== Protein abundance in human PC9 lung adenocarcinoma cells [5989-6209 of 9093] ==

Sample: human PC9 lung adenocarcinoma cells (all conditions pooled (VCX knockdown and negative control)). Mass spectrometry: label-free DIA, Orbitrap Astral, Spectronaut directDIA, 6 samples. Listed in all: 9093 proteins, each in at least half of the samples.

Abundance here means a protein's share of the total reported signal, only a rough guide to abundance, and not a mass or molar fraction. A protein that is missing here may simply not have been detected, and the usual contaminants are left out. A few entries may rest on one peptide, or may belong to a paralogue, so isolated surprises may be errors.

440546395 (ribosomal protein S6 kinase beta-1 isoform b): 14 ppm; 368711271 (cyclic AMP-dependent transcription factor ATF-2 isoform 2): 14 ppm; 4503787 (tyrosine-protein kinase FRK): 14 ppm; 91984781 (arf-GAP domain and FG repeat-containing protein 2): 14 ppm; 15208667 (tripartite motif-containing protein 14): 14 ppm; 153791472 (serine/threonine-protein kinase MARK1): 14 ppm; 57863312 (uridine-cytidine kinase-like 1 isoform 1): 14 ppm; 269847874 (probable ATP-dependent RNA helicase YTHDC2): 14 ppm; 54607035 (integrin beta-4 isoform 1 precursor): 14 ppm; 189491634 (upstream-binding protein 1 isoform LBP-1b): 14 ppm; 114145479 (neuroepithelial cell-transforming gene 1 protein isoform 1): 14 ppm; 46852398 (biogenesis of lysosome-related organelles complex 1 subunit 2): 14 ppm; 62241015 (RAC-alpha serine/threonine-protein kinase): 14 ppm; 17975597 (selenoprotein M precursor): 14 ppm; 23821044 (E3 ubiquitin-protein ligase ZNRF2): 14 ppm; 13654239 (NEDD4-like E3 ubiquitin-protein ligase WWP1): 14 ppm; 436408726 (inositol 1,4,5-trisphosphate receptor-interacting protein precursor): 14 ppm; 51944953 (nodal modulator 1 precursor): 14 ppm; 4507445 (transcription factor AP-2 gamma): 14 ppm; 118498347 (dnaJ homolog subfamily C member 25 precursor): 14 ppm; 224926826 (SH2B adapter protein 1 isoform 1): 14 ppm.
37622885 (cocaine esterase isoform 1): 14 ppm; 34335251 (disks large-associated protein 4 isoform b): 14 ppm; 30348954 (E3 ubiquitin-protein ligase MIB1): 14 ppm; 27545323 (chondroitin sulfate synthase 2 isoform 1): 14 ppm; 7662330 (actin-binding LIM protein 3): 14 ppm; 15812198 (F-box only protein 2): 14 ppm; 46852178 (E3 ubiquitin-protein ligase KCMF1): 14 ppm; 239046738 (NEDD4 family-interacting protein 2 isoform 1): 14 ppm; 7019547 (serine/threonine-protein kinase TBK1): 14 ppm; 298231105 (F-box only protein 11 isoform 4): 14 ppm; 4759198 (homer protein homolog 1 isoform 1): 14 ppm; 262205374 (protein FAM122B isoform 2): 14 ppm; 300863107 (synaptotagmin-like protein 1 isoform 1): 14 ppm; 23308722 (dual specificity protein kinase TTK isoform 1): 14 ppm; 24308165 (transmembrane protein 55A): 14 ppm; 20149698 (lethal(3)malignant brain tumor-like protein 2): 14 ppm; 9910392 (1-acyl-sn-glycerol-3-phosphate acyltransferase delta): 14 ppm; 258679465 (small integral membrane protein 12): 14 ppm; 36950991 (nuclear receptor subfamily 2 group C member 2): 14 ppm; 221139728 (pleckstrin homology domain-containing family M member 2): 14 ppm; 16306479 (centrosomal protein of 41 kDa isoform 1): 14 ppm.
4757908 (calcyphosin isoform a): 14 ppm; 62177110 (2-aminoethanethiol dioxygenase): 14 ppm; 19923191 (80 kDa MCM3-associated protein): 14 ppm; 28372551 (BPI fold-containing family C protein precursor): 14 ppm; 4505193 (sphingolipid delta(4)-desaturase DES1): 14 ppm; 313747586 (band 4.1-like protein 2 isoform c): 14 ppm; 28372497 (E3 ubiquitin-protein ligase UBR1): 14 ppm; 148833508 (neurogenic locus notch homolog protein 1 preproprotein): 14 ppm; 24307971 (serine/threonine-protein kinase 38-like): 14 ppm; 94721324 (non-structural maintenance of chromosomes element 1 homolog): 14 ppm; 31742484 (erythroid differentiation-related factor 1 isoform 2): 14 ppm; 5901990 (katanin p60 ATPase-containing subunit A1 isoform 1): 14 ppm; 13899354 (RNA-binding protein 4B): 14 ppm; 118343649 (transmembrane protein 208): 14 ppm; 34328899 (tyrosine-protein phosphatase non-receptor type 14): 14 ppm; 116686106 (diphthamide biosynthesis protein 1): 14 ppm; 20070199 (nuclear receptor subfamily 2 group F member 6): 14 ppm; 110611151 (snurportin-1): 14 ppm; 11386165 (induced myeloid leukemia cell differentiation protein Mcl-1 isoform 1): 14 ppm; 39930355 (protein DPCD): 14 ppm; 53759151 (acyl-CoA desaturase): 14 ppm.
150456451 (focadhesin): 14 ppm; 344217763 (nucleoside diphosphate-linked moiety X motif 8, mitochondrial isoform 1): 14 ppm; 70610136 (poly(ADP-ribose) glycohydrolase): 14 ppm; 29725624 (collagen alpha-1(XXIII) chain): 14 ppm; 20070191 (transmembrane protein 59 precursor): 14 ppm; 169881279 (kynurenine--oxoglutarate transaminase 1 isoform a): 14 ppm; 19923927 (general transcription factor 3C polypeptide 6): 14 ppm; 94536778 (DCN1-like protein 4 isoform 1): 14 ppm; 153792495 (growth/differentiation factor 15 precursor): 14 ppm; 40807471 (transcription termination factor 2): 14 ppm; 145301567 (protein SMG9): 14 ppm; 142976638 (homeobox protein SIX4): 14 ppm; 15834619 (F-box only protein 4 isoform 1): 14 ppm; 4506123 (pre-mRNA-splicing factor 18): 14 ppm; 59814247 (mitotic checkpoint serine/threonine-protein kinase BUB1 beta): 14 ppm; 67782313 (sodium- and chloride-dependent glycine transporter 1 isoform 1): 14 ppm; 108773797 (ganglioside-induced differentiation-associated protein 1 isoform a): 14 ppm; 42544222 (protein NDRG2 isoform a): 14 ppm; 190194370 (LYR motif-containing protein 1): 14 ppm; 148728162 (receptor-type tyrosine-protein phosphatase eta isoform 1 precursor): 14 ppm; 311893305 (forkhead box protein J3 isoform 1): 14 ppm.
118600991 (trafficking protein particle complex subunit 6B isoform 1): 14 ppm; 154813199 (poly): 14 ppm; 50659086 (decaprenyl-diphosphate synthase subunit 1): 14 ppm; 34304379 (inversin isoform b): 14 ppm, detected in 4 of 6; 148727288 (low-density lipoprotein receptor-related protein 6 precursor): 14 ppm; 187960037 (chromobox protein homolog 1): 14 ppm; 21361135 (NF-kappa-B inhibitor beta isoform 1): 14 ppm; 84798620 (CDC42 small effector protein 1): 14 ppm; 91825557 (kinesin light chain 3): 14 ppm; 82659107 (ras-related protein Rab-4B): 14 ppm; 7661862 (protein phosphatase 1F): 14 ppm; 118572603 (ubinuclein-1): 14 ppm; 4503771 (protein farnesyltransferase/geranylgeranyltransferase type-1 subunit alpha): 14 ppm; 7661960 (kinetochore-associated protein 1): 14 ppm; 11761619 (mannose-1-phosphate guanyltransferase beta isoform 1): 14 ppm; 19923348 (NGFI-A-binding protein 1): 14 ppm; 98961141 (transmembrane protein 168): 14 ppm; 8922273 (mediator of RNA polymerase II transcription subunit 9): 14 ppm; 22547149 (F-box only protein 22 isoform a): 14 ppm; 4507509 (metalloproteinase inhibitor 1 precursor): 14 ppm; 4502559 (calcium signal-modulating cyclophilin ligand): 14 ppm.
18034767 (phosphorylated CTD-interacting factor 1): 14 ppm; 19923973 (BTB/POZ domain-containing protein KCTD12): 14 ppm; 256818796 (eukaryotic translation initiation factor 4E transporter isoform a): 14 ppm; 5231228 (ribonuclease T2 precursor): 14 ppm; 148225659 (endonuclease domain-containing 1 protein precursor): 14 ppm; 384551685 (protein MIS12 homolog): 14 ppm; 282165758 (solute carrier family 25 member 43): 14 ppm; 15082242 (UNC119-binding protein C5orf30): 14 ppm; 67089157 (protein PML isoform 2): 14 ppm; 176866369 (KDEL motif-containing protein 1 precursor): 14 ppm; 22027630 (TNF receptor-associated factor 6): 14 ppm; 62865871 (coiled-coil domain-containing protein 132 isoform a): 14 ppm; 70166944 (double-stranded RNA-specific adenosine deaminase isoform b): 14 ppm; 14150201 (transmembrane protein 101): 14 ppm; 13124883 (DNA/RNA-binding protein KIN17): 14 ppm; 149274648 (probable ATP-dependent RNA helicase DDX60-like): 14 ppm; 74315356 (sedoheptulokinase): 14 ppm; 70887790 (DNA polymerase subunit gamma-2, mitochondrial): 14 ppm; 167235023 (ETS-related transcription factor Elf-3): 14 ppm; 327315395 (coiled-coil domain-containing protein 18): 14 ppm; 161377433 (methyltransferase-like protein 8): 14 ppm.
197304670 (methylated-DNA--protein-cysteine methyltransferase): 14 ppm; 46275835 (protein FAM45A): 14 ppm; 4501969 (beta-2 adrenergic receptor): 14 ppm; 254587984 (synergin gamma isoform 2): 14 ppm; 19923586 (histone-lysine N-methyltransferase, H3 lysine-36 and H4 lysine-20 specific isoform b): 13 ppm; 148235965 (solute carrier family 35 member G2): 13 ppm; 31542298 (ER membrane protein complex subunit 9): 13 ppm; 16945972 (kelch domain-containing protein 3): 13 ppm; 29550921 (sulfotransferase 1A3/1A4): 13 ppm; 11072101 (rhomboid domain-containing protein 3): 13 ppm; 190886454 (suppressor APC domain-containing protein 2): 13 ppm; 71852584 (arylsulfatase D precursor): 13 ppm; 4759166 (osteopontin isoform OPN-b precursor): 13 ppm; 291327504 (synaptotagmin-like protein 4): 13 ppm; 147900821 (ferric-chelate reductase 1 precursor): 13 ppm; 392306969 (activating molecule in BECN1-regulated autophagy protein 1 isoform 1): 13 ppm; 214010218 (semaphorin-4D isoform 1 precursor): 13 ppm; 62548864 (rho guanine nucleotide exchange factor 10): 13 ppm; 16306500 (F-box only protein 21 isoform 2): 13 ppm; 117968420 (kinetochore protein Nuf2): 13 ppm; 62243734 (signal-transducing adaptor protein 2 isoform 1): 13 ppm.
52138513 (paired amphipathic helix protein Sin3b): 13 ppm; 210147443 (putative ataxin-7-like protein 3B): 13 ppm; 5174669 (sex comb on midleg-like protein 2): 13 ppm; 13399304 (DNA dC-_dU-editing enzyme APOBEC-3G): 13 ppm; 14249528 (UDP-xylose and UDP-N-acetylglucosamine transporter): 13 ppm; 117553615 (protein slowmo homolog 2 isoform 1): 13 ppm; 24307961 (TELO2-interacting protein 1 homolog): 13 ppm; 224809329 (peptidyl-prolyl cis-trans isomerase FKBP5 isoform 1): 13 ppm; 4503269 (deoxycytidine kinase): 13 ppm; 7661916 (lysosomal-associated transmembrane protein 4A): 13 ppm; 116008447 (CAP-Gly domain-containing linker protein 2 isoform 1): 13 ppm; 65301122 (MARVEL domain-containing protein 3 isoform 1): 13 ppm; 4507771 (ubiquitin-conjugating enzyme E2 B): 13 ppm; 149193325 (mucin-20 isoform L precursor): 13 ppm; 148762985 (pseudouridylate synthase 7 homolog-like protein isoform a): 13 ppm; 378744186 (uncharacterized protein LOC100862671): 13 ppm; 13899253 (uridine-cytidine kinase 1 isoform a): 13 ppm, detected in 5 of 6; 13569885 (integral membrane protein 2C isoform 1): 13 ppm; 4758616 (transcription factor AP-1): 13 ppm; 300934881 (spermatogenesis-defective protein 39 homolog isoform 1): 13 ppm; 6005928 (ubiquitin-like protein 3 precursor): 13 ppm.
5454120 (mitochondrial import inner membrane translocase subunit Tim17-A): 13 ppm; 150010639 (ubiquitin carboxyl-terminal hydrolase 22): 13 ppm; 156139135 (UPF0317 protein C14orf159, mitochondrial isoform b): 13 ppm; 347446661 (mitochondrial inner membrane protease subunit 2): 13 ppm; 310832410 (rho guanine nucleotide exchange factor 12 isoform 2): 13 ppm; 224809295 (DNA repair protein complementing XP-C cells isoform 1): 13 ppm; 7661844 (coiled-coil domain-containing protein 22): 13 ppm; 13654235 (regulator of G-protein signaling 20 isoform b): 13 ppm; 7661798 (cysteine-rich PDZ-binding protein): 13 ppm; 14249478 (uncharacterized protein C1orf198 isoform 1): 13 ppm; 166795262 (zinc finger protein AEBP2 isoform a): 13 ppm; 189491660 (2-hydroxyacylsphingosine 1-beta-galactosyltransferase precursor): 13 ppm; 117306176 (kallikrein-5 preproprotein): 13 ppm; 219802706 (cGMP-dependent 3',5'-cyclic phosphodiesterase isoform PDE2A2 precursor): 13 ppm; 17864088 (sorting nexin-13): 13 ppm; 36287049 (histone acetyltransferase KAT5 isoform 2): 13 ppm; 83715964 (SWI/SNF-related matrix-associated actin-dependent regulator of chromatin subfamily E member 1-related): 13 ppm; 66346717 (HAUS augmin-like complex subunit 7): 13 ppm; 157743284 (serine/threonine-protein phosphatase 6 regulatory ankyrin repeat subunit C): 13 ppm; 256773264 (disintegrin and metalloproteinase domain-containing protein 8 isoform 1 precursor): 13 ppm; 291084791 (protein BANP isoform c): 13 ppm.
126032348 (E3 ubiquitin-protein ligase HERC2): 13 ppm; 31543419 (bifunctional polynucleotide phosphatase/kinase): 13 ppm; 10864017 (enolase-phosphatase E1): 13 ppm; 148612831 (kinesin-like protein KIF18A): 13 ppm; 11034855 (transmembrane protein 9B precursor): 13 ppm; 51173717 (actin-binding LIM protein 1 isoform s): 13 ppm, detected in 5 of 6; 166235182 (DNA damage-regulated autophagy modulator protein 2): 13 ppm; 98991769 (threonine aspartase 1 precursor): 13 ppm; 189571652 (leptin receptor overlapping transcript-like 1 isoform 1): 13 ppm; 62243290 (insulin-like growth factor-binding protein 4 precursor): 13 ppm; 14210488 (dynactin subunit 5 isoform 1): 13 ppm; 51243065 (zinc finger CCHC-type and RNA-binding motif-containing protein 1): 13 ppm; 31652238 (protein CASP isoform c): 13 ppm; 26667243 (eyes absent homolog 3): 13 ppm; 20149680 (ketosamine-3-kinase): 13 ppm; 31542315 (CCR4-NOT transcription complex subunit 8): 13 ppm; 42476022 (tetratricopeptide repeat protein 27 isoform 1): 13 ppm; 41393602 (complement C1s subcomponent precursor): 13 ppm; 4758334 (fatty acid desaturase 2): 13 ppm; 21314654 (E3 ubiquitin-protein ligase RNF139): 13 ppm; 194018537 (phosphoribosyl pyrophosphate synthase-associated protein 1): 13 ppm.
261824037 (HAUS augmin-like complex subunit 4 isoform 1): 13 ppm; 157388910 (TIMELESS-interacting protein): 13 ppm; 334688840 (anaphase-promoting complex subunit 13): 13 ppm; 119829191 (vacuolar protein sorting-associated protein 33B): 13 ppm; 122937500 (protein unc-119 homolog B): 13 ppm; 338827742 (beta-defensin 131-like precursor): 13 ppm, detected in 4 of 6; 98986331 (pentatricopeptide repeat-containing protein 2, mitochondrial): 13 ppm; 167234422 (hematopoietic lineage cell-specific protein): 13 ppm; 56549683 (CTD small phosphatase-like protein isoform 1): 13 ppm; 300797577 (NAD-dependent protein deacetylase sirtuin-6 isoform 1): 13 ppm; 4557647 (heat shock factor-binding protein 1): 13 ppm.